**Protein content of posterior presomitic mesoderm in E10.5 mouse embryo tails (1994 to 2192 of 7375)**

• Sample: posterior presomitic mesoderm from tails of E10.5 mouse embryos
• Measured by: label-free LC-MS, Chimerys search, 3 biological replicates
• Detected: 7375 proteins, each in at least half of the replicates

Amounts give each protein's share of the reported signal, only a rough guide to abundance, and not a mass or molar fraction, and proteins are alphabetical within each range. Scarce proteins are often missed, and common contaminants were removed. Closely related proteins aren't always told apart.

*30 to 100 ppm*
• Ada (Ada protein)
• Aip (AH receptor-interacting protein)
• Ak4 (Adenylate kinase 4, mitochondrial)
• Amph (Amphiphysin)
• Ankhd1 (Ankyrin repeat and KH domain-containing 1)
• Anxa7 (Annexin A7)
• Ap2s1 (AP-2 complex subunit sigma)
• Arid2 (AT-rich interactive domain-containing protein 2)
• Arl3 (ADP-ribosylation factor-like protein 3)
• Armc10 (Armadillo repeat-containing protein 10)
• As3mt (Arsenite methyltransferase)
• Asf1a (Histone chaperone ASF1A)
• Atp6v1h (V-type proton ATPase subunit H)
• ATP8 (ATP synthase protein 8)
• Bckdha (2-oxoisovalerate dehydrogenase subunit alpha, mitochondrial)
• Bod1l (Biorientation of chromosomes in cell division protein 1-like 1)
• Brd2 (Bromodomain-containing protein 2)
• C3 (Complement C3)
• Ca14 (Carbonic anhydrase 14)
• Ccdc6 (Coiled-coil domain-containing protein 6)
• Cd2bp2 (MKIAA1178 protein)
• Cdc123 (Translation initiation factor eIF2 assembly protein)
• Cdh2 (Cadherin-2)
• Chd8 (Chromodomain-helicase-DNA-binding protein 8)
• Cip2a (Protein CIP2A)
• Clns1a (Chloride channel, nucleotide-sensitive, 1A)
• Clpx (ATP-dependent clpX-like chaperone, mitochondrial)
• Cmtr1 (Cap-specific mRNA (nucleoside-2'-O-)-methyltransferase 1)
• Cpsf4 (Cleavage and polyadenylation specific factor 4 isoform 1)
• Cpsf7 (Cleavage and polyadenylation specificity factor subunit 7)
• Ctdp1 (Putative uncharacterized protein)
• Ctps2 (CTP synthase 2)
• Cul4a (Cullin-4A)
• Cwc22 (Pre-mRNA-splicing factor CWC22 homolog)
• Cyb5b (Putative uncharacterized protein)
• Dbt (Lipoamide acyltransferase component of branched-chain alpha-keto acid dehydrogenase complex, mitochondrial)
• Dcaf7 (DDB1- and CUL4-associated factor 7)
• Dcaf8 (DDB1- and CUL4-associated factor 8)
• Ddah1 (N(G),N(G)-dimethylarginine dimethylaminohydrolase 1)
• Ddx54 (Putative uncharacterized protein)
• Decr1 (2,4-dienoyl-CoA reductase [(3E)-enoyl-CoA-producing], mitochondrial)
• Dido1 (Death-inducer obliterator 1)
• Dis3l2 (DIS3-like exonuclease 2)
• Dock1 (Dedicator of cytokinesis protein 1)
• Dst (Dystonin)
• Dyrk1a (Dual specificity tyrosine-phosphorylation-regulated kinase 1A)
• Edc3 (Enhancer of mRNA-decapping protein 3)
• Eef1e1 (Eukaryotic translation elongation factor 1 epsilon-1)
• Elp4 (Elongator complex protein 4)
• Ensa (Alpha-endosulfine)
• Erap1 (Endoplasmic reticulum aminopeptidase 1)
• Etl4 (Enhancer trap locus 4)
• Exosc7 (Exosome complex exonuclease RRP42)
• Exosc8 (MKIAA4013 protein)
• Fads1 (Acyl-CoA (8-3)-desaturase)
• Fads2 (Acyl-CoA 6-desaturase)
• Fam136a (Protein FAM136A)
• Farp1 (FERM, ARHGEF and pleckstrin domain-containing protein 1)
• Fgb (Fibrinogen, B beta polypeptide, isoform CRA_a)
• Fip1l1 (Pre-mRNA 3'-end-processing factor FIP1)
• Gls (Glutaminase kidney isoform, mitochondrial)
• Gna13 (Guanine nucleotide-binding protein subunit alpha-13)
• Golga5 (Golgin subfamily A member 5)
• Gpx7 (Glutathione peroxidase 7)
• Grsf1 (G-rich sequence factor 1)
• Gtf2e1 (General transcription factor IIE subunit 1)
• Gtf2f2 (General transcription factor IIF subunit 2)
• Hdac6 (Histone deacetylase)
• Heatr3 (HEAT repeat-containing protein 3)
• Hoxc10 (Homeobox protein Hox-C10)
• Iars2 (Isoleucine--tRNA ligase, mitochondrial)
• Ifitm2 (Interferon-induced transmembrane protein 2)
• Igbp1 (Immunoglobulin-binding protein 1)
• Ints9 (Integrator complex subunit 9)
• Irf2bp1 (Interferon regulatory factor 2-binding protein 1)
• Irf2bp2 (Interferon regulatory factor 2-binding protein 2)
• Isoc1 (Isochorismatase domain-containing protein 1)
• Itpa (Inosine triphosphate pyrophosphatase)
• Itsn1 (Intersectin-1)
• Kdm3a (Lysine-specific demethylase 3A)
• Klc2 (Kinesin light chain 2)
• Kpna4 (Importin subunit alpha-3)
• Lin7c (Protein lin-7 homolog C)
• Lrpap1 (Low density lipoprotein receptor-associated protein 1)
• Lrrfip1 (Leucine-rich repeat flightless-interacting protein 1)
• Lss (Lanosterol synthase)
• Mak16 (Protein MAK16 homolog)
• Maoa (Amine oxidase)
• Mccc2 (Methylcrotonoyl-CoA carboxylase beta chain, mitochondrial)
• mCG_120563 (MCG120563, isoform CRA_a)
• Mcrs1 (Putative uncharacterized protein)
• Med23 (Mediator of RNA polymerase II transcription subunit 23)
• Mnat1 (CDK-activating kinase assembly factor MAT1)
• Mob4 (Putative uncharacterized protein)
• Mri1 (Methylthioribose-1-phosphate isomerase)
• Mrps30 (Large ribosomal subunit protein mL65)
• Mrps9 (Mitochondrial ribosomal protein S9, isoform CRA_b)
• Mvd (Diphosphomevalonate decarboxylase)
• Mydgf (Myeloid-derived growth factor)
• Myl12a (Myosin, light chain 12A, regulatory, non-sarcomeric)
• Ncln (BOS complex subunit NCLN)
• Ndufa6 (NADH dehydrogenase [ubiquinone] 1 alpha subcomplex subunit 6)
• Nhp2 (H/ACA ribonucleoprotein complex subunit 2)
• Nid1 (Nidogen-1)
• Nip7 (60S ribosome subunit biogenesis protein NIP7 homolog)
• Nipbl (Nipped-B-like protein)
• Nln (Neurolysin, mitochondrial)
• Nol11 (Nucleolar protein 11)
• Nol6 (Nucleolar protein 6)
• Nol8 (Nucleolar protein 8)
• Nop10 (H/ACA ribonucleoprotein complex subunit 3)
• Nras (Nras protein)
• Nudcd3 (NudC domain containing 3, isoform CRA_a)
• Nudt16l1 (Tudor-interacting repair regulator protein)
• Nufip2 (FMR1-interacting protein NUFIP2)
• Nup43 (Nucleoporin Nup43)
• Obi1 (RIKEN cDNA 2610206B13, isoform CRA_b)
• Otud4 (OTU domain-containing protein 4)
• Pafah1b2 (Platelet-activating factor acetylhydrolase IB subunit alpha2)
• Paip1 (Polyadenylate-binding protein-interacting protein 1)
• Pak1 (Serine/threonine-protein kinase PAK 1)
• Pals2 (Membrane protein, palmitoylated 6 (MAGUK p55 subfamily member 6))
• Pcid2 (Pcid2 protein)
• Pcmt1 (Protein-L-isoaspartate O-methyltransferase)
• Pdcd4 (Programmed cell death protein 4)
• Pdcd6 (Programmed cell death protein 6)
• Pdk3 (Pdk3 protein)
• Pfkm (ATP-dependent 6-phosphofructokinase, muscle type)
• Phf14 (PHD finger protein 14)
• Pitpna (Putative uncharacterized protein)
• Plod1 (Procollagen-lysine,2-oxoglutarate 5-dioxygenase 1)
• Pold2 (DNA polymerase delta subunit 2)
• Poldip2 (Polymerase delta-interacting protein 2)
• Ppan (Suppressor of SWI4 1 homolog)
• Ppp1r10 (Serine/threonine-protein phosphatase 1 regulatory subunit 10)
• Pqbp1 (Polyglutamine-binding protein 1)
• Prim1 (DNA primase small subunit)
• Pus10 (tRNA pseudouridine synthase Pus10)
• Pwp2 (Periodic tryptophan protein 2 homolog)
• Pzp (Pregnancy zone protein)
• Rab8a (RAB8A, member RAS oncogene family, isoform CRA_a)
• Rap1a (Rap1A-retro2)
• Rbm28 (RNA-binding protein 28)
• Rbpj (Recombining binding protein suppressor of hairless)
• Rexo4 (RNA exonuclease 4)
• Rnf214 (RING finger protein 214)
• RO60 (RNA-binding protein Ro60)
• Ror2 (Putative uncharacterized protein)
• Rpl7l1 (Large ribosomal subunit protein uL30-like 1)
• Rprd1b (Regulation of nuclear pre-mRNA domain-containing protein 1B)
• Rrp9 (U3 small nucleolar RNA-interacting protein 2)
• Sacm1l (Phosphatidylinositol-3-phosphatase SAC1)
• Samm50 (Sorting and assembly machinery component 50 homolog)
• Sbno1 (Protein strawberry notch homolog 1)
• Sec62 (Translocation protein SEC62)
• Serf2 (Small EDRK-rich factor 2)
• Serpina1d (Alpha-1-antitrypsin 1-4)
• Setd2 (Histone-lysine N-methyltransferase SETD2)
• Setd3 (Actin-histidine N-methyltransferase)
• Sh3bgrl3 (SH3 domain-binding glutamic acid-rich-like protein 3)
• Sh3pxd2b (SH3 and PX domain-containing protein 2B)
• Slc16a3 (Putative uncharacterized protein)
• Smad3 (Mothers against decapentaplegic homolog 3)
• Smndc1 (Survival of motor neuron-related-splicing factor 30)
• Snx3 (Putative uncharacterized protein)
• Spart (Spartin)
• Specc1l (Cytospin-A)
• Src (Proto-oncogene tyrosine-protein kinase Src)
• Srp14 (Signal recognition particle 14 kDa protein)
• Ssu72 (RNA polymerase II subunit A C-terminal domain phosphatase SSU72)
• Stx12 (Putative uncharacterized protein)
• Suz12 (Polycomb protein Suz12)
• Tagln (Transgelin)
• Tbc1d17 (Putative uncharacterized protein)
• Tbx6 (T-box transcription factor TBX6)
• Thoc5 (THO complex subunit 5 homolog)
• Thumpd3 (tRNA (guanine(6)-N(2))-methyltransferase THUMP3)
• Tmed9 (Putative uncharacterized protein)
• Tnks1bp1 (Tankyrase 1 binding protein 1)
• Trps1 (Zinc finger transcription factor Trps1)
• Tsfm (Elongation factor Ts, mitochondrial)
• Tsg101 (Tumor susceptibility gene 101 protein)
• Ttc27 (Tetratricopeptide repeat protein 27)
• Twf2 (Twinfilin-2)
• Ube3c (Ubiquitin-protein ligase E3C)
• Unc45a (Protein unc-45 homolog A)
• Utrn (Utrophin)
• Vps26a (Vacuolar protein sorting-associated protein 26A)
• Vps36 (Vacuolar protein-sorting-associated protein 36)
• Vti1b (Vesicle transport through interaction with t-SNAREs 1B homolog)
• Wapl (Wings apart-like protein homolog)
• Wrnip1 (ATPase WRNIP1)
• Wtap (MCG16685, isoform CRA_d)
• Xpot (Exportin-T)
• Ythdc1 (YTH domain-containing protein 1)
• Zc3h7b (Zinc finger CCCH type-containing 7B)
• Zc3hav1l (Zinc finger CCCH-type, antiviral 1-like)
• Zcchc3 (Zinc finger CCHC domain-containing protein 3)
• Zcchc8 (Zinc finger CCHC domain-containing protein 8)